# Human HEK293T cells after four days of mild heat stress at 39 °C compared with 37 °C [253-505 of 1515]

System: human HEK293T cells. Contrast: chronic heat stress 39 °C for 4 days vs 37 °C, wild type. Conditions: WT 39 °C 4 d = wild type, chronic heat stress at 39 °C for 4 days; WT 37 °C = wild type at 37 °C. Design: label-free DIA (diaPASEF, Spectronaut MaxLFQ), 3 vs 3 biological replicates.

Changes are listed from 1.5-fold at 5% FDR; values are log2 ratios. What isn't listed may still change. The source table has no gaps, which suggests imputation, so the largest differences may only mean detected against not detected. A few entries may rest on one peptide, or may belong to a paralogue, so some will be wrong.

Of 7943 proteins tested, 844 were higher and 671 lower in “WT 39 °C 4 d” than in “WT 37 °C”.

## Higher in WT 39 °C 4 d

| gene | description | log2 fold change | replicates agreeing | q |
| --- | --- | --- | --- | --- |
| RTN4RL2 | Reticulon-4 receptor-like 2 | +1.3 | 3/3 | 0.002 |
| MOXD1 | DBH-like monooxygenase protein 1 | +1.3 | 3/3 | 5e-05 |
| PLA2G15 | Lysosomal phospholipase A and acyltransferase | +1.3 | 3/3 | 4e-05 |
| STAT2 | Signal transducer and activator of transcription 2 | +1.3 | 3/3 | 0.0002 |
| CCPG1 | Cell cycle progression protein 1 | +1.3 | 3/3 | 0.02 |
| NR2F1 | COUP transcription factor 1 | +1.3 | 3/3 | 0.0002 |
| PRPH | Peripherin | +1.3 | 3/3 | 0.001 |
| CLU | Clusterin | +1.3 | 3/3 | 0.0005 |
| SGCB | Beta-sarcoglycan | +1.3 | 3/3 | 0.01 |
| RAB9B | Ras-related protein Rab-9B | +1.2 | 3/3 | 0.0002 |
| FRAS1 | Extracellular matrix organizing protein FRAS1 | +1.2 | 3/3 | 0.03 |
| NES | Nestin | +1.2 | 3/3 | 0.0001 |
| PSRC1 | Proline/serine-rich coiled-coil protein 1 | +1.2 | 3/3 | 6e-05 |
| DLG5 | Disks large homolog 5 | +1.2 | 3/3 | 0.003 |
| KCT2 | Keratinocyte-associated transmembrane protein 2 | +1.2 | 3/3 | 0.005 |
| SLC26A11 | Sodium-independent sulfate anion transporter | +1.2 | 3/3 | 0.001 |
| HMBOX1 | Homeobox-containing protein 1 | +1.2 | 3/3 | 0.005 |
| SLC9A1 | Sodium/hydrogen exchanger 1 | +1.2 | 3/3 | 0.0005 |
| PLOD1 | Procollagen-lysine,2-oxoglutarate 5-dioxygenase 1 | +1.2 | 3/3 | 1e-05 |
| TTYH3 | Protein tweety homolog 3 | +1.2 | 3/3 | 0.0003 |
| PCDH10 | Protocadherin-10 | +1.2 | 3/3 | 6e-05 |
| LRFN3 | Leucine-rich repeat and fibronectin type-III domain-containing protein 3 | +1.2 | 3/3 | 0.009 |
| ARSA | Arylsulfatase A | +1.2 | 3/3 | 4e-05 |
| AGPAT4 | 1-acyl-sn-glycerol-3-phosphate acyltransferase delta | +1.2 | 3/3 | 3e-05 |
| TTPAL | Alpha-tocopherol transfer protein-like | +1.2 | 3/3 | 0.0001 |
| HIGD1A | HIG1 domain family member 1A, mitochondrial | +1.2 | 3/3 | 0.0001 |
| EXT2 | Exostosin-2 | +1.2 | 3/3 | 4e-05 |
| UBXN8 | UBX domain-containing protein 8 | +1.2 | 3/3 | 0.003 |
| TCTN3 | Tectonic-3 | +1.2 | 3/3 | 0.0002 |
| FDXR | NADPH:adrenodoxin oxidoreductase, mitochondrial | +1.2 | 3/3 | 4e-05 |
| SYNM | Synemin | +1.2 | 3/3 | 0.0003 |
| PNPLA6 | Patatin-like phospholipase domain-containing protein 6 | +1.2 | 3/3 | 4e-05 |
| ARHGEF39 | Rho guanine nucleotide exchange factor 39 | +1.2 | 3/3 | 0.001 |
| SUMF1 | Formylglycine-generating enzyme | +1.2 | 3/3 | 0.0002 |
| ZNF608 | Zinc finger protein 608 | +1.2 | 3/3 | 0.004 |
| MVP | Major vault protein | +1.2 | 3/3 | 0.0004 |
| SLC67A1 | Solute carrier family 67 member A1 | +1.2 | 3/3 | 3e-05 |
| PRAME | Melanoma antigen preferentially expressed in tumors | +1.2 | 3/3 | 0.0003 |
| MCL1 | Induced myeloid leukemia cell differentiation protein Mcl-1 | +1.2 | 3/3 | 0.0002 |
| PXDN | Peroxidasin homolog | +1.2 | 3/3 | 0.0002 |
| SUN2 | SUN domain-containing protein 2 | +1.2 | 3/3 | 6e-05 |
| NAAA | N-acylethanolamine-hydrolyzing acid amidase | +1.2 | 3/3 | 0.002 |
| ARSB | Arylsulfatase B | +1.2 | 3/3 | 4e-05 |
| PARD3B | Partitioning defective 3 homolog B | +1.1 | 3/3 | 0.003 |
| TPRG1L | Tumor protein p63-regulated gene 1-like protein | +1.1 | 3/3 | 0.002 |
| TWSG1 | Twisted gastrulation protein homolog 1 | +1.1 | 3/3 | 0.001 |
| B4GAT1 | Beta-1,4-glucuronyltransferase 1 | +1.1 | 3/3 | 5e-05 |
| CLSTN3 | Calsyntenin-3 | +1.1 | 3/3 | 0.03 |
| MANBA | Beta-mannosidase | +1.1 | 3/3 | 3e-05 |
| SIL1 | Nucleotide exchange factor SIL1 | +1.1 | 3/3 | 1e-05 |
| SECISBP2L | Selenocysteine insertion sequence-binding protein 2-like | +1.1 | 3/3 | 0.004 |
| HOXD13 | Homeobox protein Hox-D13 | +1.1 | 3/3 | 0.0001 |
| CDT1 | DNA replication factor Cdt1 | +1.1 | 3/3 | 0.0008 |
| ERAP2 | Endoplasmic reticulum aminopeptidase 2 | +1.1 | 3/3 | 0.008 |
| ATP9A | Probable phospholipid-transporting ATPase IIA | +1.1 | 3/3 | 5e-05 |
| COA5 | Cytochrome c oxidase assembly factor 5 | +1.1 | 3/3 | 0.009 |
| TROAP | Tastin | +1.1 | 3/3 | 0.001 |
| GRN | Progranulin | +1.1 | 3/3 | 0.0002 |
| LMO7 | LIM domain only protein 7 | +1.1 | 3/3 | 0.0001 |
| SYT2 | Synaptotagmin-2 | +1.1 | 3/3 | 0.0004 |
| ANTXR1 | Anthrax toxin receptor 1 | +1.1 | 3/3 | 0.0004 |
| GNS | N-acetylglucosamine-6-sulfatase | +1.1 | 3/3 | 2e-05 |
| UBN1 | Ubinuclein-1 | +1.1 | 3/3 | 0.004 |
| BTN2A1 | Butyrophilin subfamily 2 member A1 | +1.1 | 3/3 | 4e-05 |
| PCYOX1L | Prenylcysteine oxidase 1-like | +1.1 | 3/3 | 2e-05 |
| ANXA1 | Annexin A1 | +1.1 | 3/3 | 0.0004 |
| FMN2 | Formin-2 | +1.1 | 3/3 | 0.009 |
| ITGA1 | Integrin alpha-1 | +1.1 | 3/3 | 8e-05 |
| CKS2 | Cyclin-dependent kinases regulatory subunit 2 | +1.1 | 3/3 | 0.0004 |
| SLC25A23 | Mitochondrial adenyl nucleotide antiporter SLC25A23 | +1.1 | 3/3 | 0.008 |
| GLS | Glutaminase | +1.1 | 3/3 | 3e-05 |
| SLC41A3 | Solute carrier family 41 member 3 | +1.1 | 3/3 | 0.001 |
| LRP4 | Low-density lipoprotein receptor-related protein 4 | +1.1 | 3/3 | 0.002 |
| CST3 | Cystatin-C | +1.1 | 3/3 | 0.001 |
| ZBED1 | E3 SUMO-protein ligase ZBED1 | +1.1 | 3/3 | 0.03 |
| FBXO33 | F-box only protein 33 | +1.1 | 3/3 | 0.005 |
| CPE | Carboxypeptidase E | +1.1 | 3/3 | 0.0005 |
| SGO2 | Shugoshin 2 | +1.1 | 3/3 | 0.0003 |
| PCDH7 | Protocadherin-7 | +1.1 | 3/3 | 0.0003 |
| HLA-A | HLA class I histocompatibility antigen, A alpha chain | +1.1 | 3/3 | 3e-05 |
| P4HA1 | Prolyl 4-hydroxylase subunit alpha-1 | +1.1 | 3/3 | 5e-05 |
| MTRES1 | Mitochondrial transcription rescue factor 1 | +1.1 | 3/3 | 0.0004 |
| NOTCH3 | Neurogenic locus notch homolog protein 3 | +1.1 | 3/3 | 0.0001 |
| OTUB2 | Ubiquitin thioesterase OTUB2 | +1.1 | 3/3 | 0.005 |
| GLS | Glutaminase kidney isoform, mitochondrial | +1.1 | 3/3 | 3e-05 |
| NATD1 | Protein NATD1 | +1.1 | 3/3 | 0.03 |
| ITM2B | Integral membrane protein 2B | +1.1 | 3/3 | 0.0002 |
| CYP2U1 | Cytochrome P450 2U1 | +1.1 | 3/3 | 0.002 |
| MGST2 | Microsomal glutathione S-transferase 2 | +1.1 | 3/3 | 0.005 |
| TPM1 | Tropomyosin alpha-1 chain | +1.1 | 3/3 | 0.0001 |
| CEMIP2 | Cell surface hyaluronidase CEMIP2 | +1.1 | 3/3 | 5e-05 |
| ATAT1 | Alpha-tubulin N-acetyltransferase 1 | +1.1 | 3/3 | 0.005 |
| SIAE | Sialate O-acetylesterase | +1.1 | 3/3 | 9e-05 |
| RPUSD4 | Pseudouridylate synthase RPUSD4, mitochondrial | +1.0 | 3/3 | 0.01 |
| FEM1B | Protein fem-1 homolog B | +1.0 | 3/3 | 0.01 |
| GATA6 | Transcription factor GATA-6 | +1.0 | 3/3 | 0.0001 |
| HSPA1L | Heat shock 70 kDa protein 1-like | +1.0 | 3/3 | 0.007 |
| BCKDK | Branched-chain alpha-ketoacid dehydrogenase kinase | +1.0 | 3/3 | 8e-05 |
| POFUT2 | GDP-fucose protein O-fucosyltransferase 2 | +1.0 | 3/3 | 6e-05 |
| MFGE8 | Lactadherin | +1.0 | 3/3 | 8e-05 |
| DAAM1 | Disheveled-associated activator of morphogenesis 1 | +1.0 | 3/3 | 0.004 |
| NUCKS1 | Nuclear ubiquitous casein and cyclin-dependent kinase substrate 1 | +1.0 | 3/3 | 0.0002 |
| SPPL2B | Signal peptide peptidase-like 2B | +1.0 | 3/3 | 0.0002 |
| MAP1LC3B2/MAP1LC3B | Microtubule-associated protein 1 light chain 3 beta 2 | +1.0 | 3/3 | 5e-05 |
| ADAMTS1 | A disintegrin and metalloproteinase with thrombospondin motifs 1 | +1.0 | 3/3 | 0.0007 |
| EDEM3 | ER degradation-enhancing alpha-mannosidase-like protein 3 | +1.0 | 3/3 | 0.0002 |
| FBXO38 | F-box only protein 38 | +1.0 | 3/3 | 0.0004 |
| PRCP | Lysosomal Pro-X carboxypeptidase | +1.0 | 3/3 | 3e-05 |
| CNPY3 | Protein canopy homolog 3 | +1.0 | 3/3 | 2e-05 |
| COL6A1 | Collagen alpha-1(VI) chain | +1.0 | 3/3 | 6e-05 |
| MAN2B2 | Epididymis-specific alpha-mannosidase | +1.0 | 3/3 | 0.002 |
| PRAF2 | PRA1 family protein 2 | +1.0 | 3/3 | 8e-05 |
| ZFAND3 | AN1-type zinc finger protein 3 | +1.0 | 3/3 | 0.0001 |
| AKAP5 | A-kinase anchor protein 5 | +1.0 | 3/3 | 0.02 |
| CCM2 | Cerebral cavernous malformations 2 protein | +1.0 | 3/3 | 0.004 |
| EIF2AK3 | Eukaryotic translation initiation factor 2-alpha kinase 3 | +1.0 | 3/3 | 0.0003 |
| EFHD1 | EF-hand domain-containing protein D1 | +1.0 | 3/3 | 0.0003 |
| ABHD4 | (Lyso)-N-acylphosphatidylethanolamine lipase | +1.0 | 3/3 | 0.005 |
| ZNF32 | Zinc finger protein 32 | +1.0 | 3/3 | 0.007 |
| LAMA5 | Laminin subunit alpha-5 | +1.0 | 3/3 | 0.0003 |
| CD59 | CD59 glycoprotein | +1.0 | 3/3 | 3e-05 |
| CACNA2D1 | Voltage-dependent calcium channel subunit alpha-2/delta-1 | +1.0 | 3/3 | 6e-05 |
| SMARCA2 | SWI/SNF-related matrix-associated actin-dependent regulator of chromatin subfamily A member 2 | +1.0 | 3/3 | 6e-05 |
| SLC22A17 | Solute carrier family 22 member 17 | +1.0 | 3/3 | 0.03 |
| DBT | Lipoamide acyltransferase component of branched-chain alpha-keto acid dehydrogenase complex, mitochondrial | +1.0 | 3/3 | 0.0001 |
| SIVA1 | Apoptosis regulatory protein Siva | +1.0 | 3/3 | 0.02 |
| APLP2 | Amyloid beta precursor like protein 2 | +1.0 | 3/3 | 0.0004 |

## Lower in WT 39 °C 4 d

| symbol | protein name | log2 fold change | replicates agreeing | q |
| --- | --- | --- | --- | --- |
| TRMT5 | tRNA (guanine(37)-N(1))-methyltransferase | -1.1 | 3/3 | 3e-05 |
| PRMT3 | Protein arginine N-methyltransferase 3 | -1.1 | 3/3 | 6e-05 |
| SPRTN | DNA-dependent metalloprotease SPRTN | -1.1 | 3/3 | 0.0005 |
| TSR1 | Pre-rRNA-processing protein TSR1 homolog | -1.1 | 3/3 | 5e-05 |
| DTD2 | D-aminoacyl-tRNA deacylase 2 | -1.1 | 3/3 | 0.0002 |
| ZNF501 | Zinc finger protein 501 | -1.1 | 3/3 | 0.03 |
| ATR | Serine/threonine-protein kinase ATR | -1.1 | 3/3 | 0.0009 |
| IFRD2 | Interferon-related developmental regulator 2 | -1.1 | 3/3 | 0.0005 |
| GALK2 | N-acetylgalactosamine kinase | -1.1 | 3/3 | 8e-05 |
| FSAF1 | 40S small subunit processome assembly factor 1 | -1.1 | 3/3 | 6e-05 |
| YTHDC2 | 3'-5' RNA helicase YTHDC2 | -1.1 | 3/3 | 7e-05 |
| METTL1 | tRNA (guanine-N(7)-)-methyltransferase | -1.1 | 3/3 | 8e-05 |
| L3HYPDH | Trans-3-hydroxy-L-proline dehydratase | -1.1 | 3/3 | 3e-05 |
| TRMT61A | tRNA (adenine(58)-N(1))-methyltransferase catalytic subunit TRMT61A | -1.1 | 3/3 | 0.0003 |
| ADSL | Adenylosuccinate lyase | -1.1 | 3/3 | 6e-05 |
| KTI12 | Protein KTI12 homolog | -1.1 | 3/3 | 4e-05 |
| GCFC2 | Intron Large complex component GCFC2 | -1.1 | 3/3 | 6e-05 |
| ALKBH8 | tRNA (carboxymethyluridine(34)-5-O)-methyltransferase ALKBH8 | -1.1 | 3/3 | 0.005 |
| KHK | Ketohexokinase | -1.1 | 3/3 | 0.02 |
| RBL1 | Retinoblastoma-like protein 1 | -1.1 | 3/3 | 0.002 |
| RTN4IP1 | NAD(P)H oxidoreductase RTN4IP1, mitochondrial | -1.1 | 3/3 | 0.001 |
| DDX11L8 | Putative ATP-dependent DNA helicase DDX11-like protein 8 | -1.1 | 3/3 | 0.0008 |
| SLC1A4 | Neutral amino acid transporter A | -1.1 | 3/3 | 5e-05 |
| CDNF | Cerebral dopamine neurotrophic factor | -1.1 | 3/3 | 0.04 |
| NCR3LG1 | Natural cytotoxicity triggering receptor 3 ligand 1 | -1.1 | 3/3 | 0.0002 |
| AP4S1 | AP-4 complex subunit sigma-1 | -1.1 | 3/3 | 0.004 |
| ENSEMBL:ENSBTAP00000024462 | taurus) 47 kDa protein | -1.1 | 3/3 | 0.005 |
| EARS2 | Nondiscriminating glutamyl-tRNA synthetase EARS2, mitochondrial | -1.1 | 3/3 | 0.0003 |
| SARM1 | NAD(+) hydrolase SARM1 | -1.1 | 3/3 | 6e-05 |
| GALNT11 | Polypeptide N-acetylgalactosaminyltransferase 11 | -1.1 | 3/3 | 0.01 |
| EEF1AKMT4 | EEF1A lysine methyltransferase 4 | -1.1 | 3/3 | 0.0004 |
| SKA2 | Spindle and kinetochore-associated protein 2 | -1.0 | 3/3 | 0.008 |
| UAP1L1 | UDP-N-acetylhexosamine pyrophosphorylase-like protein 1 | -1.0 | 3/3 | 9e-05 |
| CGNL1 | Cingulin-like protein 1 | -1.0 | 3/3 | 0.02 |
| ZNF593 | Zinc finger protein 593 | -1.0 | 3/3 | 0.0001 |
| TRMT6 | tRNA (adenine(58)-N(1))-methyltransferase non-catalytic subunit TRM6 | -1.0 | 3/3 | 5e-05 |
| KIF15 | Kinesin-like protein KIF15 | -1.0 | 3/3 | 0.0002 |
| DUS3L | tRNA-dihydrouridine(47) synthase [NAD(P)(+)]-like | -1.0 | 3/3 | 2e-05 |
| MTHFD1L | Formyltetrahydrofolate synthetase | -1.0 | 3/3 | 6e-05 |
| METTL2B | tRNA N(3)-cytidine methyltransferase METTL2B | -1.0 | 3/3 | 0.0002 |
| PKM | Pyruvate kinase | -1.0 | 3/3 | 0.0002 |
| GNL2 | Nucleolar GTP-binding protein 2 | -1.0 | 3/3 | 8e-05 |
| AMMECR1 | Nuclear protein AMMECR1 | -1.0 | 3/3 | 0.03 |
| RP9 | Retinitis pigmentosa 9 protein | -1.0 | 3/3 | 0.003 |
| ADAT3 | Probable inactive tRNA-specific adenosine deaminase-like protein 3 | -1.0 | 3/3 | 0.0009 |
| DDX51 | ATP-dependent RNA helicase DDX51 | -1.0 | 3/3 | 0.0007 |
| DERA | Deoxyribose-phosphate aldolase | -1.0 | 3/3 | 5e-05 |
| ESPNL | Espin-like protein | -1.0 | 3/3 | 0.0003 |
| CDC42EP2 | Cdc42 effector protein 2 | -1.0 | 3/3 | 0.02 |
| ARMC6 | Armadillo repeat-containing protein 6 | -1.0 | 3/3 | 3e-05 |
| EXOG | Nuclease EXOG, mitochondrial | -1.0 | 3/3 | 0.0003 |
| AARSD1 | Alanyl-tRNA editing protein Aarsd1 | -1.0 | 3/3 | 0.0001 |
| XYLB | Xylulose kinase | -1.0 | 3/3 | 0.0003 |
| NLE1 | Notchless protein homolog 1 | -1.0 | 3/3 | 9e-05 |
| NAA25 | N-alpha-acetyltransferase 25, NatB auxiliary subunit | -1.0 | 3/3 | 3e-05 |
| SARS1 | Serine--tRNA ligase, cytoplasmic | -1.0 | 3/3 | 3e-05 |
| PLCD3 | 1-phosphatidylinositol 4,5-bisphosphate phosphodiesterase delta-3 | -1.0 | 3/3 | 0.0004 |
| EEF1B2 | Elongation factor 1-beta | -1.0 | 3/3 | 5e-05 |
| CLGN | Calmegin | -1.0 | 3/3 | 0.005 |
| RNMT | mRNA cap guanine-N(7) methyltransferase | -1.0 | 3/3 | 9e-05 |
| ESPL1 | Separin | -1.0 | 3/3 | 0.0006 |
| RRP12 | RRP12-like protein | -1.0 | 3/3 | 0.0001 |
| DZIP3 | E3 ubiquitin-protein ligase DZIP3 | -1.0 | 3/3 | 0.04 |
| SKA1 | SKA complex subunit 1 | -1.0 | 3/3 | 0.002 |
| EIF2D | Eukaryotic translation initiation factor 2D | -1.0 | 3/3 | 4e-05 |
| NOL12 | Nucleolar protein 12 | -1.0 | 3/3 | 0.01 |
| SRSF5 | Serine/arginine-rich splicing factor 5 | -1.0 | 3/3 | 8e-05 |
| PTER | N-acetyltaurine hydrolase | -1.0 | 3/3 | 4e-05 |
| C8orf33 | UPF0488 protein C8orf33 | -1.0 | 3/3 | 3e-05 |
| FAH | Fumarylacetoacetase | -1.0 | 3/3 | 3e-05 |
| TATDN1 | Deoxyribonuclease TATDN1 | -1.0 | 3/3 | 3e-05 |
| ANP32E | Acidic leucine-rich nuclear phosphoprotein 32 family member E | -1.0 | 3/3 | 3e-05 |
| SKA3 | Spindle and kinetochore-associated protein 3 | -1.0 | 3/3 | 0.0004 |
| ABCF3 | ATP-binding cassette sub-family F member 3 | -1.0 | 3/3 | 5e-05 |
| ANGEL2 | Protein angel homolog 2 | -1.0 | 3/3 | 0.0001 |
| PTBP2 | Polypyrimidine tract-binding protein 2 | -1.0 | 3/3 | 3e-05 |
| AP5Z1 | AP-5 complex subunit zeta-1 | -1.0 | 3/3 | 0.004 |
| ZNHIT2 | Zinc finger HIT domain-containing protein 2 | -1.0 | 3/3 | 6e-05 |
| NSUN2 | RNA cytosine C(5)-methyltransferase NSUN2 | -1.0 | 3/3 | 2e-05 |
| VRK1 | Serine/threonine-protein kinase VRK1 | -1.0 | 3/3 | 0.0001 |
| MYO19 | Unconventional myosin-XIX | -1.0 | 3/3 | 0.0008 |
| PTTG1 | Securin | -1.0 | 3/3 | 0.007 |
| TRAIP | E3 ubiquitin-protein ligase TRAIP | -1.0 | 3/3 | 0.004 |
| SDAD1 | Protein SDA1 homolog | -0.9 | 3/3 | 8e-05 |
| LARP1B | La-related protein 1B | -0.9 | 3/3 | 0.0001 |
| WDR4 | tRNA (guanine-N(7)-)-methyltransferase non-catalytic subunit WDR4 | -0.9 | 3/3 | 0.0001 |
| YRDC | Threonylcarbamoyl-AMP synthase | -0.9 | 3/3 | 3e-05 |
| DDX11 | ATP-dependent DNA helicase DDX11 | -0.9 | 3/3 | 0.0009 |
| ARHGAP19 | Rho GTPase-activating protein 19 | -0.9 | 3/3 | 0.0003 |
| ADAT2 | tRNA-specific adenosine deaminase 2 | -0.9 | 3/3 | 0.0003 |
| RHOT2 | Mitochondrial Rho GTPase 2 | -0.9 | 3/3 | 0.0003 |
| ZNF131 | Zinc finger protein 131 | -0.9 | 3/3 | 0.007 |
| C18orf21 | UPF0711 protein C18orf21 | -0.9 | 3/3 | 0.005 |
| TAF1D | TATA box-binding protein-associated factor RNA polymerase I subunit D | -0.9 | 3/3 | 0.002 |
| MAPDA | N6-Methyl-AMP deaminase | -0.9 | 3/3 | 0.002 |
| LLPH | Protein LLP homolog | -0.9 | 3/3 | 0.0005 |
| CIRBP | Cold-inducible RNA-binding protein | -0.9 | 3/3 | 6e-05 |
| TTC39C | Tetratricopeptide repeat protein 39C | -0.9 | 3/3 | 0.0001 |
| FKBPL | FK506-binding protein-like | -0.9 | 3/3 | 0.001 |
| USP3 | Ubiquitin carboxyl-terminal hydrolase 3 | -0.9 | 3/3 | 0.002 |
| XRN2 | 5'-3' exoribonuclease 2 | -0.9 | 3/3 | 4e-05 |
| CTU1 | Cytoplasmic tRNA 2-thiolation protein 1 | -0.9 | 3/3 | 0.0002 |
| TIPIN | TIMELESS-interacting protein | -0.9 | 3/3 | 0.0001 |
| N4BP2L2 | NEDD4-binding protein 2-like 2 | -0.9 | 3/3 | 0.003 |
| NOA1 | Nitric oxide-associated protein 1 | -0.9 | 3/3 | 0.002 |
| GTPBP10 | GTP-binding protein 10 | -0.9 | 3/3 | 0.0001 |
| ALKBH1 | Nucleic acid dioxygenase ALKBH1 | -0.9 | 3/3 | 0.005 |
| AACS | Acetoacetyl-CoA synthetase | -0.9 | 3/3 | 0.0007 |
| VARS1 | Valine--tRNA ligase | -0.9 | 3/3 | 3e-05 |
| SEC14L2 | SEC14-like protein 2 | -0.9 | 3/3 | 0.009 |
| HACL1 | 2-hydroxyacyl-CoA lyase 1 | -0.9 | 3/3 | 0.0003 |
| ACTMAP | Actin maturation protease | -0.9 | 3/3 | 3e-05 |
| HDDC2 | 5'-deoxynucleotidase HDDC2 | -0.9 | 3/3 | 2e-05 |
| NKAPD1 | Uncharacterized protein NKAPD1 | -0.9 | 3/3 | 0.02 |
| MYBBP1A | Myb-binding protein 1A | -0.9 | 3/3 | 0.0001 |
| URB2 | Unhealthy ribosome biogenesis protein 2 homolog | -0.9 | 3/3 | 0.0006 |
| CDKN2C | Cyclin-dependent kinase 4 inhibitor C | -0.9 | 3/3 | 0.0002 |
| NADK | NAD kinase | -0.9 | 3/3 | 0.0004 |
| CCNA2 | Cyclin-A2 | -0.9 | 3/3 | 0.0005 |
| CBX6 | Chromobox protein homolog 6 | -0.9 | 3/3 | 0.007 |
| MTHFD2 | Bifunctional methylenetetrahydrofolate dehydrogenase/cyclohydrolase, mitochondrial | -0.9 | 3/3 | 5e-05 |
| OARD1 | ADP-ribose glycohydrolase OARD1 | -0.9 | 3/3 | 0.0005 |
| MBNL3 | Muscleblind-like protein 3 | -0.9 | 3/3 | 0.0001 |
| ITPA | Inosine triphosphate pyrophosphatase | -0.9 | 3/3 | 0.0001 |
| NKRF | NF-kappa-B-repressing factor | -0.9 | 3/3 | 4e-05 |
| SLC7A6 | Y+L amino acid transporter 2 | -0.9 | 3/3 | 0.001 |